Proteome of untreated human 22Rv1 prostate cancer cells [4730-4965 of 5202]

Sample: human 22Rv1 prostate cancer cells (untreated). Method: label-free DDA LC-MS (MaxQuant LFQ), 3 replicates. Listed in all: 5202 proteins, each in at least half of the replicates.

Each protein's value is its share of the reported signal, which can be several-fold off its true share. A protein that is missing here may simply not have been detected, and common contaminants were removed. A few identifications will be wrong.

CTSH, Pro-cathepsin H — 3.6 ppm, found in 2 of 3
CSNK1G1, Casein kinase I isoform gamma-1 — 3.6 ppm
CENPT, Centromere protein T — 3.6 ppm
RNF123, E3 ubiquitin-protein ligase RNF123 — 3.6 ppm
ERCC1, DNA excision repair protein ERCC-1 — 3.6 ppm
CHM, Rab proteins geranylgeranyltransferase component A 1 — 3.6 ppm
AKR1B10, Aldo-keto reductase family 1 member B10 — 3.6 ppm
TMEM168, Transmembrane protein 168 — 3.6 ppm
GGA2, ADP-ribosylation factor-binding protein GGA2 — 3.6 ppm, found in 2 of 3
ANKRD27, Ankyrin repeat domain-containing protein 27 — 3.6 ppm, found in 2 of 3
CIT, Citron Rho-interacting kinase — 3.6 ppm
PKP4, Plakophilin-4 — 3.6 ppm
DAXX, Death domain-associated protein 6 — 3.6 ppm
PKP1, Plakophilin-1 — 3.6 ppm
EXOG, Nuclease EXOG, mitochondrial — 3.5 ppm
PXK, PX domain-containing protein kinase-like protein — 3.5 ppm
ICAM1, Intercellular adhesion molecule 1 — 3.5 ppm, found in 2 of 3
USP16, Ubiquitin carboxyl-terminal hydrolase 16 — 3.5 ppm
MFSD3, Major facilitator superfamily domain-containing protein 3 — 3.5 ppm, found in 2 of 3
AFTPH, Aftiphilin — 3.5 ppm
ELP4, Elongator complex protein 4 — 3.5 ppm, found in 2 of 3
MFSD10, Major facilitator superfamily domain-containing protein 10 — 3.5 ppm, found in 2 of 3
PPIP5K1, Inositol hexakisphosphate and diphosphoinositol-pentakisphosphate kinase 1 — 3.5 ppm
LTV1, Protein LTV1 homolog — 3.5 ppm, found in 2 of 3
PDLIM7, PDZ and LIM domain protein 7 — 3.5 ppm
RAB39A, Ras-related protein Rab-39A — 3.5 ppm
SHPK, Sedoheptulokinase — 3.5 ppm, found in 2 of 3
TRIM3, Tripartite motif-containing protein 3 — 3.5 ppm
MCEE, Methylmalonyl-CoA epimerase, mitochondrial — 3.4 ppm, found in 2 of 3
CYTH1/CYTH2/CYTH3, Cytohesin-1 — 3.4 ppm
SETD2, Histone-lysine N-methyltransferase SETD2 — 3.4 ppm
RIOK3, Serine/threonine-protein kinase RIO3 — 3.4 ppm
ANGEL2, Protein angel homolog 2 — 3.4 ppm
PTPN12, Tyrosine-protein phosphatase non-receptor type 12 — 3.4 ppm, found in 2 of 3
PCDHB2, Protocadherin beta-2 — 3.4 ppm
PRR12, Proline-rich protein 12 — 3.4 ppm
GULP1, PTB domain-containing engulfment adapter protein 1 — 3.4 ppm
MAPKAP1, Target of rapamycin complex 2 subunit MAPKAP1 — 3.4 ppm
NAGA, Alpha-N-acetylgalactosaminidase — 3.4 ppm, found in 2 of 3
NCAPD3, Condensin-2 complex subunit D3 — 3.4 ppm
MINDY3, Ubiquitin carboxyl-terminal hydrolase MINDY-3 — 3.4 ppm
CCDC9, Coiled-coil domain-containing protein 9 — 3.4 ppm, found in 2 of 3
RNF31, E3 ubiquitin-protein ligase RNF31 — 3.4 ppm
MAU2, MAU2 chromatid cohesion factor homolog — 3.4 ppm, found in 2 of 3
TMEM126B, Complex I assembly factor TMEM126B, mitochondrial — 3.4 ppm
ALG11, GDP-Man:Man(3)GlcNAc(2)-PP-Dol alpha-1,2-mannosyltransferase — 3.4 ppm
PHACTR4, Phosphatase and actin regulator 4 — 3.4 ppm
CYHR1, Cysteine and histidine-rich protein 1 — 3.3 ppm
DOCK9, Dedicator of cytokinesis protein 9 — 3.3 ppm
SIX4, Homeobox protein SIX4 — 3.3 ppm, found in 2 of 3
ACADL, Long-chain specific acyl-CoA dehydrogenase, mitochondrial — 3.3 ppm
ACSL4, Long-chain-fatty-acid--CoA ligase 4 — 3.3 ppm
C12orf57, Protein C10 — 3.3 ppm, found in 2 of 3
OXLD1, Oxidoreductase-like domain-containing protein 1 — 3.3 ppm, found in 2 of 3
KIFAP3, Kinesin-associated protein 3 — 3.3 ppm
THBS1, Thrombospondin-1 — 3.3 ppm
PUDP, Pseudouridine-5'-phosphatase — 3.3 ppm
SETD5, Histone-lysine N-methyltransferase SETD5 — 3.3 ppm
TMEM59, Transmembrane protein 59 — 3.3 ppm
DAGLB, Diacylglycerol lipase-beta — 3.3 ppm, found in 2 of 3
UIMC1, BRCA1-A complex subunit RAP80 — 3.3 ppm
TMEM14C, Transmembrane protein 14C — 3.3 ppm, found in 2 of 3
COBLL1, Cordon-bleu protein-like 1 — 3.3 ppm
ACBD6, Acyl-CoA-binding domain-containing protein 6 — 3.3 ppm, found in 2 of 3
ARMH3, Armadillo-like helical domain-containing protein 3 — 3.3 ppm
TSPAN14, Tetraspanin-14 — 3.3 ppm
CETN3, Centrin-3 — 3.3 ppm
LAMC1, Laminin subunit gamma-1 — 3.3 ppm
SAMD9, Sterile alpha motif domain-containing protein 9 — 3.2 ppm
LENG9, Leukocyte receptor cluster member 9 — 3.2 ppm, found in 2 of 3
PHLDB1, Pleckstrin homology-like domain family B member 1 — 3.2 ppm, found in 2 of 3
ALG2, Alpha-1,3/1,6-mannosyltransferase ALG2 — 3.2 ppm, found in 2 of 3
GALNS, N-acetylgalactosamine-6-sulfatase — 3.2 ppm
CCDC93, Coiled-coil domain-containing protein 93 — 3.2 ppm, found in 2 of 3
HSP90AA4P, Putative heat shock protein HSP 90-alpha A4 — 3.2 ppm, found in 2 of 3
RIPK2, Receptor-interacting serine/threonine-protein kinase 2 — 3.2 ppm, found in 2 of 3
TRAPPC9, Trafficking protein particle complex subunit 9 — 3.2 ppm, found in 2 of 3
MTRR, Methionine synthase reductase — 3.2 ppm
DOLPP1, Dolichyldiphosphatase 1 — 3.2 ppm
PWWP2A, PWWP domain-containing protein 2A — 3.2 ppm, found in 2 of 3
RAB3IP, Rab-3A-interacting protein — 3.2 ppm
ARID1A, AT-rich interactive domain-containing protein 1A — 3.2 ppm, found in 2 of 3
NISCH, Nischarin — 3.2 ppm, found in 2 of 3
STC2, Stanniocalcin-2 — 3.2 ppm, found in 2 of 3
PDCL, Phosducin-like protein — 3.2 ppm, found in 2 of 3
UNK, RING finger protein unkempt homolog — 3.2 ppm
QSOX1, Sulfhydryl oxidase 1 — 3.2 ppm, found in 2 of 3
SI, Sucrase-isomaltase, intestinal — 3.2 ppm
UBL3, Ubiquitin-like protein 3 — 3.2 ppm, found in 2 of 3
RMND5A, E3 ubiquitin-protein transferase RMND5A — 3.2 ppm
AAGAB, Alpha- and gamma-adaptin-binding protein p34 — 3.2 ppm, found in 2 of 3
SIRT2, NAD-dependent protein deacetylase sirtuin-2 — 3.2 ppm
TP53I11, Tumor protein p53-inducible protein 11 — 3.1 ppm, found in 2 of 3
RBM7, RNA-binding protein 7 — 3.1 ppm
COPRS, Coordinator of PRMT5 and differentiation stimulator — 3.1 ppm
ISG20L2, Interferon-stimulated 20 kDa exonuclease-like 2 — 3.1 ppm
PDE4D, 3',5'-cyclic-AMP phosphodiesterase 4D — 3.1 ppm, found in 2 of 3
SYF2, Pre-mRNA-splicing factor SYF2 — 3.1 ppm, found in 2 of 3
NEDD4, E3 ubiquitin-protein ligase NEDD4 — 3.1 ppm, found in 2 of 3
REEP6, Receptor expression-enhancing protein 6 — 3.1 ppm
UBE2G1, Ubiquitin-conjugating enzyme E2 G1 — 3.1 ppm, found in 2 of 3
NAA16, N-alpha-acetyltransferase 16, NatA auxiliary subunit — 3.1 ppm
MAFF, Transcription factor MafF — 3.1 ppm
GRB7, Growth factor receptor-bound protein 7 — 3.1 ppm
DOCK1, Dedicator of cytokinesis protein 1 — 3.1 ppm
STK25, Serine/threonine-protein kinase 25 — 3.1 ppm, found in 2 of 3
GTF2H4, General transcription factor IIH subunit 4 — 3.1 ppm, found in 2 of 3
TSEN15, tRNA-splicing endonuclease subunit Sen15 — 3.1 ppm
RAB43, Ras-related protein Rab-43 — 3.1 ppm, found in 2 of 3
ALG12/MTNAP1, Dol-P-Man:Man(7)GlcNAc(2)-PP-Dol alpha-1,6-mannosyltransferase — 3.1 ppm
CCDC85C, Coiled-coil domain-containing protein 85C — 3.1 ppm
CDCA3, Cell division cycle-associated protein 3 — 3.1 ppm
SPAG1, Sperm-associated antigen 1 — 3.1 ppm
SELENOS, Selenoprotein S — 3 ppm, found in 2 of 3
RBM45, RNA-binding protein 45 — 3 ppm
PHLDB2, Pleckstrin homology-like domain family B member 2 — 3 ppm, found in 2 of 3
GIGYF1, GRB10-interacting GYF protein 1 — 3 ppm, found in 2 of 3
CDYL, Chromodomain Y-like protein — 3 ppm
RECQL4, ATP-dependent DNA helicase Q4 — 3 ppm
CNPY4, Protein canopy homolog 4 — 3 ppm, found in 2 of 3
EXOC6, Exocyst complex component 6 — 3 ppm
CACNA2D1, Voltage-dependent calcium channel subunit alpha-2/delta-1 — 3 ppm
CCDC91, Coiled-coil domain-containing protein 91 — 3 ppm, found in 2 of 3
NSMCE3, Non-structural maintenance of chromosomes element 3 homolog — 3 ppm
GDPGP1, GDP-D-glucose phosphorylase 1 — 3 ppm
TRIM32, E3 ubiquitin-protein ligase TRIM32 — 3 ppm
ITM2B, Integral membrane protein 2B — 3 ppm
PHF2, Lysine-specific demethylase PHF2 — 3 ppm, found in 2 of 3
CDC16, Cell division cycle protein 16 homolog — 3 ppm, found in 2 of 3
VPS37C, Vacuolar protein sorting-associated protein 37C — 3 ppm
NECAP2, Adaptin ear-binding coat-associated protein 2 — 3 ppm, found in 2 of 3
POLR3E, DNA-directed RNA polymerase III subunit RPC5 — 3 ppm
CDKN1B, Cyclin-dependent kinase inhibitor 1B — 3 ppm, found in 2 of 3
SYK, Tyrosine-protein kinase SYK — 3 ppm, found in 2 of 3
H6PD, GDH/6PGL endoplasmic bifunctional protein — 3 ppm
RPS6KB2, Ribosomal protein S6 kinase beta-2 — 3 ppm, found in 2 of 3
CINP, Cyclin-dependent kinase 2-interacting protein — 3 ppm, found in 2 of 3
MED31, Mediator of RNA polymerase II transcription subunit 31 — 2.9 ppm
ENDOG, Endonuclease G, mitochondrial — 2.9 ppm
TRMT2A, tRNA (uracil-5-)-methyltransferase homolog A — 2.9 ppm
PNPLA4, Patatin-like phospholipase domain-containing protein 4 — 2.9 ppm
YIF1A, Protein YIF1A — 2.9 ppm
PTRH1, Peptidyl-tRNA hydrolase — 2.9 ppm, found in 2 of 3
SGF29, SAGA-associated factor 29 — 2.9 ppm
CUSTOS, Protein CUSTOS — 2.9 ppm, found in 2 of 3
NFX1, Transcriptional repressor NF-X1 — 2.9 ppm
C19orf25, UPF0449 protein C19orf25 — 2.9 ppm, found in 2 of 3
FBXO21, F-box only protein 21 — 2.9 ppm
MCRS1, Microspherule protein 1 — 2.9 ppm, found in 2 of 3
DNAJC21, DnaJ homolog subfamily C member 21 — 2.9 ppm, found in 2 of 3
ANO6, Anoctamin-6 — 2.9 ppm, found in 2 of 3
NFKB1, Nuclear factor NF-kappa-B p105 subunit — 2.9 ppm, found in 2 of 3
ERI1, 3'-5' exoribonuclease 1 — 2.9 ppm, found in 2 of 3
SYNJ2, Synaptojanin-2 — 2.9 ppm, found in 2 of 3
TSPYL2, Testis-specific Y-encoded-like protein 2 — 2.9 ppm
TPBG, Trophoblast glycoprotein — 2.9 ppm
USP11, Ubiquitin carboxyl-terminal hydrolase 11 — 2.9 ppm
CENPF, Centromere protein F — 2.9 ppm, found in 2 of 3
CENPU, Centromere protein U — 2.9 ppm, found in 2 of 3
MICAL2, [F-actin]-monooxygenase MICAL2 — 2.8 ppm, found in 2 of 3
EPB41L1, Band 4.1-like protein 1 — 2.8 ppm, found in 2 of 3
NACC2, Nucleus accumbens-associated protein 2 — 2.8 ppm, found in 2 of 3
PALLD, Palladin — 2.8 ppm
FBLIM1, Filamin-binding LIM protein 1 — 2.8 ppm, found in 2 of 3
ZMYND8, MYND-type zinc finger-containing chromatin reader ZMYND8 — 2.8 ppm
ENPP5, Ectonucleotide pyrophosphatase/phosphodiesterase family member 5 — 2.8 ppm
NBEAL1, Neurobeachin-like protein 1 — 2.8 ppm
USP30, Ubiquitin carboxyl-terminal hydrolase 30 — 2.8 ppm
C1orf198, Uncharacterized protein C1orf198 — 2.8 ppm, found in 2 of 3
PNKD, Probable thioesterase PNKD — 2.8 ppm
FAM98C, Protein FAM98C — 2.8 ppm
YIF1B, Protein YIF1B — 2.8 ppm
FABP4, Fatty acid-binding protein, adipocyte — 2.8 ppm
MVB12A, Multivesicular body subunit 12A — 2.8 ppm
TTI1, TELO2-interacting protein 1 homolog — 2.8 ppm
NAF1, H/ACA ribonucleoprotein complex non-core subunit NAF1 — 2.8 ppm
MAP7D1, MAP7 domain-containing protein 1 — 2.8 ppm
ERCC2, General transcription and DNA repair factor IIH helicase subunit XPD — 2.8 ppm, found in 2 of 3
DIPK2A, Divergent protein kinase domain 2A — 2.8 ppm
MAN1A2, Mannosyl-oligosaccharide 1,2-alpha-mannosidase IB — 2.8 ppm
ANKRD52, Serine/threonine-protein phosphatase 6 regulatory ankyrin repeat subunit C — 2.8 ppm, found in 2 of 3
MAP2K6, Dual specificity mitogen-activated protein kinase kinase 6 — 2.7 ppm
TOE1, Target of EGR1 protein 1 — 2.7 ppm
BLTP1, Bridge-like lipid transfer protein family member 1 — 2.7 ppm, found in 2 of 3
IFT74, Intraflagellar transport protein 74 homolog — 2.7 ppm, found in 2 of 3
NDUFAF6, NADH dehydrogenase (ubiquinone) complex I, assembly factor 6 — 2.7 ppm, found in 2 of 3
HDAC3, Histone deacetylase 3 — 2.7 ppm
ANAPC4, Anaphase-promoting complex subunit 4 — 2.7 ppm, found in 2 of 3
TBC1D13, TBC1 domain family member 13 — 2.7 ppm
SELENOF, Selenoprotein F — 2.7 ppm, found in 2 of 3
IRAK1, Interleukin-1 receptor-associated kinase 1 — 2.7 ppm
BRMS1, Breast cancer metastasis-suppressor 1 — 2.7 ppm, found in 2 of 3
MED29, Mediator of RNA polymerase II transcription subunit 29 — 2.7 ppm
XPO4, Exportin-4 — 2.7 ppm
TFAP4, Transcription factor AP-4 — 2.7 ppm, found in 2 of 3
GALC, Galactocerebrosidase — 2.7 ppm
SETMAR, Histone-lysine N-methyltransferase SETMAR — 2.7 ppm
RNF25, E3 ubiquitin-protein ligase RNF25 — 2.7 ppm
RAPH1, Ras-associated and pleckstrin homology domains-containing protein 1 — 2.7 ppm, found in 2 of 3
MTNAP1, Mitochondrial nucleoid-associated protein 1 — 2.7 ppm, found in 2 of 3
PASK, PAS domain-containing serine/threonine-protein kinase — 2.7 ppm
STYX, Serine/threonine/tyrosine-interacting protein — 2.7 ppm
GFPT2, Glutamine--fructose-6-phosphate aminotransferase [isomerizing] 2 — 2.7 ppm, found in 2 of 3
SLX9, Ribosome biogenesis protein SLX9 homolog — 2.7 ppm
FAM118A, Protein FAM118A — 2.6 ppm
KMT2D, Histone-lysine N-methyltransferase 2D — 2.6 ppm
PATJ, InaD-like protein — 2.6 ppm, found in 2 of 3
ASCC2, Activating signal cointegrator 1 complex subunit 2 — 2.6 ppm
LAMB1, Laminin subunit beta-1 — 2.6 ppm
BCL9L, B-cell CLL/lymphoma 9-like protein — 2.6 ppm, found in 2 of 3
DEF6, Differentially expressed in FDCP 6 homolog — 2.6 ppm, found in 2 of 3
SMG7, Nonsense-mediated mRNA decay factor SMG7 — 2.6 ppm
SLC25A16, Solute carrier family 25 member 16 — 2.6 ppm
USP25, Ubiquitin carboxyl-terminal hydrolase 25 — 2.6 ppm
SLFN5, Schlafen family member 5 — 2.6 ppm, found in 2 of 3
NADSYN1, Glutamine-dependent NAD(+) synthetase — 2.6 ppm, found in 2 of 3
MFGE8, Lactadherin — 2.6 ppm
ZNF629, Zinc finger protein 629 — 2.6 ppm, found in 2 of 3
POMGNT2, Protein O-linked-mannose beta-1,4-N-acetylglucosaminyltransferase 2 — 2.6 ppm
HSPA2, Heat shock-related 70 kDa protein 2 — 2.6 ppm, found in 2 of 3
RAD17, Cell cycle checkpoint protein RAD17 — 2.6 ppm
RIPK4, Receptor-interacting serine/threonine-protein kinase 4 — 2.6 ppm, found in 2 of 3
SCAI, Protein SCAI — 2.5 ppm
TNK1, Non-receptor tyrosine-protein kinase TNK1 — 2.5 ppm
SARDH, Sarcosine dehydrogenase, mitochondrial — 2.5 ppm, found in 2 of 3
METTL17, Ribosome assembly protein METTL17, mitochondrial — 2.5 ppm
PTDSS2, Phosphatidylserine synthase 2 — 2.5 ppm, found in 2 of 3
SLC12A4, Solute carrier family 12 member 4 — 2.5 ppm, found in 2 of 3
TRAPPC2B/TRAPPC2, Trafficking protein particle complex subunit 2B — 2.5 ppm, found in 2 of 3
WDR47, WD repeat-containing protein 47 — 2.5 ppm
ANKRD12, Ankyrin repeat domain-containing protein 12 — 2.5 ppm, found in 2 of 3
TAP2, Antigen peptide transporter 2 — 2.5 ppm
TMEM128, Transmembrane protein 128 — 2.5 ppm
AP3B2, AP-3 complex subunit beta-2 — 2.5 ppm
CDC20, Cell division cycle protein 20 homolog — 2.5 ppm, found in 2 of 3
AVEN, Cell death regulator Aven — 2.5 ppm, found in 2 of 3